## FCGBP, IgGFc-binding protein, Homo sapiens

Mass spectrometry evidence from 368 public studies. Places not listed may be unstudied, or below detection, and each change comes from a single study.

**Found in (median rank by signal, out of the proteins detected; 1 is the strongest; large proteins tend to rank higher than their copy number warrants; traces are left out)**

• colon goblet cells [#4 of 6800 (1 study)]
• colon mucosa [#5 of 3300 (3 studies, 4 to 31)]
• gut microbiome (microbial community with Homo sapiens) [#4 of 790 (1 study)]
• stool microbiome (microbial community with Homo sapiens) [#4 of 720 (1 study)]
• transplanted colon organoids [#11 of 4700 (1 study)]
• feces [#4 of 610 (1 study)]
• ileum [#11 of 3500 (1 study)]
• ascending colon [#11 of 2300 (1 study)]
• terminal ileum [#10 of 1500 (1 study)]
• ileal surface epithelium [#9 of 1100 (1 study)]
• colon [#15 of 2700 (9 studies, middle half 13 to 22)]
• distal colon [#12 of 1600 (1 study)]
• proximal colon [#12 of 1600 (1 study)]
• stool [#6 of 370 (1 study)]
• feces (microbial community with Homo sapiens) [#8 of 500 (4 studies, 3 to 40)]
• choroid plexus organoids [#34 of 6300 (1 study)]
• uterine fluid [#22 of 2400 (1 study)]
• rectal cancer [#34 of 4000 (1 study)]
• colorectal adenoma [#46 of 5200 (2 studies, 44 to 49)]
• intestine [#44 of 2400 (2 studies, 14 to 74)]
• cervix [#28 of 460 (1 study)]
• 3D intestinal model (Homo sapiens with Entamoeba histolytica) [#59 of 1200 (1 study)]
• saliva (microbial community with Homo sapiens) [#57 of 1100 (1 study)]
• nasal secretions [#65 of 1400 (1 study)]
• jejunal mucosa [#160 of 6400 (1 study)]
• amniotic fluid [#84 of 1700 (2 studies, 76 to 92)]
• 3D intestinal model [#68 of 1100 (1 study)]
• small intestine epithelium [#65 of 890 (1 study)]
• sputum [#90 of 1400 (4 studies, 10 to 200)]
• bronchoalveolar lavage fluid [#120 of 1800 (5 studies, 5 to 680)]
• aqueous humor [#86 of 740 (6 studies, 69 to 190)]
• vitreous humor [#78 of 600 (4 studies, 29 to 280)]
• LS180 cells [#360 of 11000 (1 study)]
• cerebrospinal fluid [#100 of 720 (33 studies, middle half 71 to 190)]
• seminal plasma [#55 of 140 (1 study)]
• saliva [#120 of 500 (14 studies, middle half 83 to 150)]
• colorectal tumor [#360 of 4000 (5 studies, 80 to 1200)]
• bronchoalveolar lavage fluid (Homo sapiens with Severe acute respiratory syndrome coronavirus 2) [#150 of 720 (1 study)]
• vagina (microbial community with Homo sapiens) [#140 of 520 (1 study)]
• appendix [#290 of 2000 (1 study)]
• esophagus [#590 of 5800 (3 studies, 200 to 890)]
• colorectal cancer organoids [#610 of 6200 (1 study)]
• iPSC-derived microglia [#450 of 3100 (3 studies, 400 to 1100)]
• nasal epithelium ALI culture [#570 of 4300 (1 study)]
• upper respiratory tract swabs (Homo sapiens with Severe acute respiratory syndrome coronavirus 2) [#300 of 1200 (1 study)]
• CFPAC-1 cells [#420 of 2300 (1 study)]
• bronchial epithelial cells [#550 of 3700 (1 study)]
• gastric cancer cell lines [#790 of 7500 (1 study)]
• colon submucosa/wall [#520 of 3000 (1 study)]
• jejunal enterocytes [#760 of 6200 (1 study)]
• colon organoids [#680 of 4800 (2 studies, 41 to 1300)]
• femoral artery [#590 of 3600 (1 study)]
• carotid atherosclerotic plaque [#540 of 3000 (2 studies, 420 to 660)]
• carotid artery [#470 of 2200 (1 study)]
• pancreatic stroma [#760 of 5300 (1 study)]
• urine [#340 of 1100 (11 studies, middle half 280 to 460)]
• nasal epithelium ALI culture (Homo sapiens with Severe acute respiratory syndrome coronavirus 2) [#700 of 4300 (1 study)]
• surgical drain fluid [#450 of 1700 (1 study)]
• blood serum [#230 of 420 (16 studies, middle half 200 to 260)]
• blood plasma [#230 of 390 (35 studies, middle half 190 to 250)]
• exhaled breath condensate [#190 of 270 (1 study)]
• dermal interstitial fluid [#260 of 480 (1 study)]
• bile [#570 of 2000 (2 studies, 560 to 580)]
• drain fluid [#500 of 1500 (1 study)]
• nasal mucosa [#840 of 4000 (1 study)]
• wound fluid [#380 of 750 (1 study)]
• semen [#510 of 1300 (2 studies, 47 to 970)]
• ocular surface [#580 of 1600 (1 study)]
• arterial media [#390 of 670 (1 study)]
• tumor [#1200 of 6200 (1 study)]
• prostate [#1100 of 4700 (2 studies, 640 to 1500)]
• pancreatic ductal adenocarcinoma xenograft (Homo sapiens with Mus musculus) [#890 of 2800 (1 study)]
• duodenum [#620 of 1300 (2 studies, 410 to 820)]
• municipal wastewater influent (microbial community with Homo sapiens) [#1700 of 9000 (1 study)]
• exocrine pancreas parenchyma [#1400 of 5900 (1 study)]
• thrombus [#860 of 2300 (1 study)]
• seminal vesicle [#780 of 1800 (1 study)]
• MUTZ-3 cells [#1200 of 4200 (1 study)]
• olfactory mucosa [#1100 of 3300 (1 study)]
• patient-derived tumoroids [#1500 of 6600 (1 study)]
• glioblastoma [#1200 of 4100 (2 studies)]
• fibroblastic foci [#1100 of 2700 (1 study)]
• skull [#1200 of 3300 (1 study)]
• iPSC-derived macrophages [#1800 of 7200 (2 studies, 1000 to 2600)]
• pancreatic tumor [#1100 of 2600 (3 studies, 990 to 1200)]
• meninges [#1300 of 3100 (1 study)]
• lymph node perfusate [#900 of 1500 (1 study)]
• CA1 region of hippocampus [#1800 of 5300 (1 study)]
• epithelium overlying fibroblastic foci [#1200 of 2500 (1 study)]
• tear fluid [#1400 of 3200 (2 studies)]
• aortic valve [#1600 of 3800 (1 study)]
• motor cortex [#1400 of 3000 (1 study)]
• endometrium [#1600 of 4000 (1 study)]
• breast tumor [#2100 of 6700 (1 study)]
• bile duct [#1400 of 2800 (2 studies, 560 to 2200)]
• gingival crevicular fluid (Homo sapiens with microbial community) [#1400 of 2500 (1 study)]
• air-liquid interface bronchial epithelial cultures (Homo sapiens with Rhinovirus C) [#1200 of 1900 (1 study)]
• lung [#2700 of 8800 (1 study)]
• thoracic aorta [#2400 of 6800 (1 study)]
• amnion [#1400 of 2100 (1 study)]
• melanoma [#2500 of 6100 (2 studies, 2200 to 2800)]
• small airway [#1700 of 2600 (1 study)]
• Burkitt lymphoma tumor [#2300 of 4900 (1 study)]
• urinary bladder [#2300 of 4600 (1 study)]
• dorsolateral prefrontal cortex [#1800 of 2800 (1 study)]
• skin [#2100 of 3700 (7 studies, 270 to 3200)]
• iPSC-derived cardioids [#2300 of 4600 (1 study)]
• white matter [#2500 of 5200 (2 studies, 2400 to 2500)]
• honeycomb cyst airway [#2100 of 3500 (1 study)]
• stratum corneum [#2100 of 3500 (1 study)]
• hippocampus [#2600 of 5300 (1 study)]
• microglia [#3100 of 7200 (1 study)]
• craniopharyngioma [#2800 of 5300 (1 study)]
• ovarian carcinoma [#2600 of 4400 (1 study)]
• 1321N1 cells [#4100 of 11000 (1 study)]
• brain [#2900 of 5100 (3 studies, 1700 to 3300)]
• cerebral cortex [#3000 of 5500 (1 study)]
• heart left ventricle [#3000 of 5500 (1 study)]
• metastatic pancreatic ductal adenocarcinoma tumor [#3400 of 7000 (1 study)]
• perirhinal cortex [#2900 of 4900 (1 study)]
• pleura [#3100 of 5500 (1 study)]
• breast [#3400 of 6600 (2 studies, 2900 to 3900)]
• entorhinal cortex [#2900 of 4800 (1 study)]
• pancreas [#3400 of 6300 (2 studies, 3200 to 3600)]
• HCT116 cells [#4400 of 11000 (1 study)]
• HT-29 cells [#4200 of 9400 (2 studies, 2600 to 5800)]
• ovarian tumor [#3800 of 7300 (3 studies, 2200 to 4700)]
• Huh7 cells [#4700 of 11000 (1 study)]
• pancreatic neuroendocrine neoplasm [#4100 of 7000 (1 study)]
• iPSC-derived cardiomyocytes [#3800 of 6000 (1 study)]
• neutrophils [#3500 of 5000 (1 study)]
• SU.86.86 cells [#4500 of 7900 (1 study)]
• head and neck squamous cell carcinoma tumor [#5000 of 9200 (1 study)]
• liver metastasis [#4500 of 7000 (1 study)]
• enteroids [#4400 of 6300 (1 study)]
• MDA-MB-468 cells [#5800 of 11000 (1 study)]
• SK-MEL-28 cells [#5900 of 11000 (1 study)]
• LP-1 cells [#5400 of 8100 (1 study)]
• mammary xenograft tumor (Homo sapiens with Mus musculus) [#5400 of 8100 (1 study)]
• OPM-2 cells [#5500 of 8100 (1 study)]

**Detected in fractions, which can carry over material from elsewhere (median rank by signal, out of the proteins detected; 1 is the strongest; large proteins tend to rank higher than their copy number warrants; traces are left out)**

• bronchial epithelial cells, apical secretome [#2 of 500 (1 study)]
• feces, insoluble pellet (microbial community with Homo sapiens) [#1 of 67 (1 study)]
• wastewater, soluble fraction (Homo sapiens with Sus scrofa with Gallus gallus with Bos taurus with Rattus norvegicus with Mus musculus) [#4 of 620 (1 study)]
• gastric mucus, mucus [#8 of 970 (1 study)]
• cerebrospinal fluid, extracellular vesicles [#12 of 680 (2 studies, 9 to 16)]
• amniotic fluid, extracellular vesicles [#28 of 3400 (3 studies, 10 to 52)]
• appendix, lysosome-enriched fraction [#40 of 2100 (1 study)]
• endometrial tumor, extracellular vesicles [#27 of 900 (1 study)]
• bronchoalveolar lavage fluid, depleted of abundant proteins [#36 of 1200 (2 studies, 11 to 62)]
• saliva, extracellular vesicles [#34 of 900 (2 studies, 25 to 44)]
• amniotic fluid, depleted of abundant proteins (Homo sapiens with Human cytomegalovirus) [#44 of 960 (1 study)]
• blood plasma, extracellular vesicles (Homo sapiens with Mycobacterium tuberculosis) [#17 of 140 (1 study)]
• A549 cells, culture medium [#57 of 1400 (3 studies, 8 to 200)]
• cerebrospinal fluid, depleted of abundant proteins [#53 of 750 (3 studies, 22 to 76)]
• vitreous humor, depleted of abundant proteins [#28 of 210 (1 study)]
• salivary pellicle, pellicle [#46 of 450 (1 study)]
• ascites, depleted of abundant proteins [#52 of 420 (1 study)]
• blood serum, depleted of abundant proteins [#87 of 870 (7 studies, 48 to 200)]
• urine, extracellular vesicles [#93 of 960 (5 studies, 76 to 360)]
• bronchial epithelial cells, mucus [#200 of 4000 (1 study)]
• cerebrospinal fluid, bead-enriched fraction [#120 of 880 (1 study)]
• carotid atherosclerotic plaque, extracellular vesicles [#120 of 980 (2 studies, 79 to 170)]
• blood plasma, extracellular vesicles (Homo sapiens with Leishmania infantum) [#79 of 300 (1 study)]
• seminal plasma, extracellular vesicles [#130 of 720 (1 study)]
• blood plasma, depleted of abundant proteins [#130 of 650 (21 studies, middle half 110 to 170)]
• blood plasma, depleted of abundant proteins (Homo sapiens with Salmonella enterica) [#100 of 350 (1 study)]
• MHCC97L cells, culture medium [#180 of 1100 (1 study)]
• Brodmann area 39 cortex, sarkosyl-insoluble fraction [#200 of 1200 (1 study)]
• aqueous humor, depleted of abundant proteins [#130 of 530 (1 study)]
• ascites, extracellular vesicles [#220 of 1500 (1 study)]
• blood plasma, extracellular vesicles [#150 of 690 (6 studies, 16 to 210)]
• DiFi cells, extracellular nanoparticles [#240 of 1300 (1 study)]
• SUIT-2 cells, culture medium [#300 of 1900 (1 study)]
• nasal epithelial cells, mucus [#480 of 4000 (1 study)]
• cerebral organoids, extracellular vesicles [#280 of 1300 (1 study)]
• LS1034 cells, culture medium [#620 of 5700 (1 study)]
• white matter, extracellular vesicles [#700 of 3500 (1 study)]
• pancreatic cancer cell lines, culture medium [#520 of 1800 (1 study)]
• colorectal cancer organoids, culture medium [#890 of 3700 (1 study)]
• retina, lysis buffer extract [#1100 of 4400 (1 study)]
• hippocampus, lysis buffer extract [#1200 of 4300 (1 study)]
• angular gyrus, sarkosyl-insoluble fraction [#2200 of 7500 (1 study)]

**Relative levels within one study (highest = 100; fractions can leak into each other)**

• Kupffer cells 100
• fractions of DiFi cells: non-vesicular fraction 100, heavy extracellular vesicles 94
• terminal ileum 100, proximal colon 50, distal colon 42

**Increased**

• UNC0642 vs DMSO, SARS-CoV-2 infected [human A549-hACE2 cells]: 1.3-fold (n=2)
• osteogenic induction for 14 days vs growth medium (day 0), mock control cells [human ASC/TERT1 adipose-derived mesenchymal stem cells carrying an empty vector]: quantified only in mock day 14 (n=3)
• MIS-C acute stage vs febrile viral infection [blood plasma of children]: 2.5-fold (n=16)
• dilated cardiomyopathy vs healthy controls [blood plasma of adult humans depleted of 14 abundant proteins]: 1.5-fold (n=25)
• COPD patients vs healthy controls [extracellular vesicles isolated by size-exclusion chromatography from bronchoalveolar lavage fluid of adults]: 5.3-fold (n=11)
• differentiated cells vs stem cells [differentiated epithelial cells of human colon organoids grown in vitro vs stem cells of human colon organoids grown in vitro]: 2.1-fold (n=3)
• goblet cells vs stem cells [goblet cells of human colon organoids grown in vitro vs stem cells of human colon organoids grown in vitro]: 3.5-fold (n=3)
• 3D bioreactor vs 2D plate culture, exomeres [conditioned medium of human DiFi colorectal cancer cells]: 39-fold (n=3)
• 3D bioreactor vs 2D plate culture, supermeres [conditioned medium of human DiFi colorectal cancer cells]: quantified only in Supermere 3D (n=3)
• neoplastic parenchyma vs histologically healthy acinar parenchyma [microdissected parenchymal regions of pancreas from pancreatic ductal adenocarcinoma patients]: 4.4-fold (n=9)
• basal-out suspension culture vs Matrigel culture, both in differentiation medium for 6 days [human jejunal enteroids derived from adult stem cells]: 98-fold (n=4)
• fibrotic honeycomb airways vs non-fibrotic control airways [airway cells laser-microdissected from human lung tissue sections]: 170-fold (n=6)
• signet ring carcinoma cells vs non-cancerous epithelial cells [laser-microdissected cells from formalin-fixed prostate tissue of a patient with signet ring cell carcinoma]: 14-fold (n=3)
• primary ciliary dyskinesia vs cystic fibrosis before therapy [sputum of adults and adolescents]: 3-fold (n=29)
• primary ciliary dyskinesia vs cystic fibrosis on elexacaftor/tezacaftor/ivacaftor therapy [sputum of adults and adolescents]: 2.5-fold (n=29)
• reconditioning with whole blood vs decellularized [tissue-engineered human veins]: 2.2-fold (n=15)

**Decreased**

• adrenocortical tumour vs normal adrenal tissue [adrenal gland tissue from children]: 1.7-fold (n=32)
• about 31-33 weeks vs about 20 weeks of gestation [albumin-depleted amniotic fluid from pregnant women]: 2.3-fold (n=7)
• Crohn's disease affected area vs control [ascending colon biopsies from pediatric patients]: 1.9-fold (n=32)
• ulcerative colitis affected area vs control [ascending colon biopsies from pediatric patients]: 2.4-fold (n=30)
• Crohn's disease affected area vs non-affected area [ascending colon biopsies from pediatric patients]: 1.9-fold (n=32)
• MIS-C fully recovered vs MIS-C acute stage [blood plasma of children]: 2.8-fold (n=8)
• 7 days storage vs immediate processing, citrate tube [large extracellular vesicles isolated from blood plasma of healthy adults]: 50-fold (n=3)
• 12 months of age vs 3 months of age [serum from infants in a mother-infant cohort]: 2.2-fold (n=22)
• 1% blood spike-in vs no blood [cerebrospinal fluid from human donors]: 2.2-fold (n=4)
• subarachnoid hemorrhage vs control [cerebrospinal fluid from human patients]: 1.5-fold (n=4)
• colon tumour vs non-tumour mucosa [extracellular vesicles isolated from the interstitium of human colon tissue]: 5-fold (n=10)
• primary colorectal cancer tumour vs normal colon tissue [formalin-fixed paraffin-embedded tissue from colorectal cancer patients]: 14-fold (n=16)
• primary colorectal carcinoma vs normal adjacent mucosa [colon tissue of patients with metastatic colorectal cancer]: 39-fold (n=4)
• colorectal cancer tumor vs adjacent normal tissue [colon tissue from colorectal cancer patients]: 3.6-fold (n=45)
• colorectal cancer vs adenoma [colorectal carcinoma tissue vs colorectal adenoma tissue]: 7.2-fold (n=30)
• liver metastasis vs normal adjacent colon mucosa [liver tissue of patients with metastatic colorectal cancer vs colon tissue of patients with metastatic colorectal cancer]: 55-fold (n=4)
• lymphocyte-rich hepatocellular carcinoma vs adjacent normal tissue [formalin-fixed paraffin-embedded liver tissue from patients with hepatocellular carcinoma]: 9.4-fold (n=13)
• squamous cell carcinoma vs adenocarcinoma [early-stage non-small cell lung cancer tumours]: 1.3-fold (n=32)
• large cell carcinoma vs adenocarcinoma [early-stage non-small cell lung cancer tumours]: 1.5-fold (n=22)
• large cell neuroendocrine carcinoma vs adenocarcinoma [early-stage non-small cell lung cancer tumours]: 1.9-fold (n=10)
• CKD stage 3 vs healthy controls [urine of adult people]: 10-fold (n=6)

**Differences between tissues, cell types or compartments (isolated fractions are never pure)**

• extracellular vesicles vs neat plasma [Homo sapiens blood plasma]: 33-fold higher (n=2, technical repeats)
• IgA1 immune complex fraction vs monomeric IgA1 fraction [Homo sapiens blood serum]: quantified only in IgA1 immune complexes (n=11)
• density fraction 4 (endo-lysosomal-enriched EVs) vs fraction 1 (plasma membrane-enriched EVs) [extracellular vesicles isolated by density gradient from postmortem brain tissue of individuals with Alzheimer's disease]: 1.9-fold lower (n=8)
• density fraction 7 (mitochondria-enriched EVs) vs fraction 4 (endo-lysosomal-enriched EVs) [extracellular vesicles isolated by density gradient from postmortem brain tissue of individuals with Alzheimer's disease]: 2.2-fold lower (n=8)
• extracellular vesicles vs input CSF [Homo sapiens cerebrospinal fluid]: 24-fold higher (n=2, technical repeats)
• exomeres vs extracellular vesicle pellet, 3D culture [conditioned medium of human DiFi colorectal cancer cells]: 4.9-fold higher (n=3)
• supermeres vs extracellular vesicle pellet, 3D culture [conditioned medium of human DiFi colorectal cancer cells]: 6-fold lower (n=3)
• heavy EVs vs small EVs [conditioned medium of human DiFi colorectal cancer cells grown in a 3D hollow-fiber bioreactor]: quantified only in Heavy EVs (n=4)
• non-vesicular fraction vs small EVs [conditioned medium of human DiFi colorectal cancer cells grown in a 3D hollow-fiber bioreactor]: quantified only in Non-vesicular (n=4)
• FOXJ1-positive vs FOXJ1-negative epithelium [laser-microdissected epithelial cells from human fallopian tube lesions and high-grade serous carcinoma]: 1.8-fold lower (n=25)